LOC100784849 (Peptidase A1 domain-containing protein), Glycine max [A0A0R0IA82]

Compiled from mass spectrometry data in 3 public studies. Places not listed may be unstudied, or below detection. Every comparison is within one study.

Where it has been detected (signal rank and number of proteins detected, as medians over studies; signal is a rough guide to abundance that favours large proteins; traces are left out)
root; rank 2700 of 5500 (1 study)
alternative protein food; rank 2700 of 4300 (1 study)
leaf; rank 3900 of 7200 (1 study)

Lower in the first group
flooding (2 days) vs non-flooded, in wild type — roots including hypocotyl of 4-day-old soybean seedlings, cultivar Enrei — 2× (n=3)
flooding (2 days) vs non-flooded, in mutant line — roots including hypocotyl of 4-day-old soybean seedlings, flooding-tolerant mutant line — 3.2× (n=3)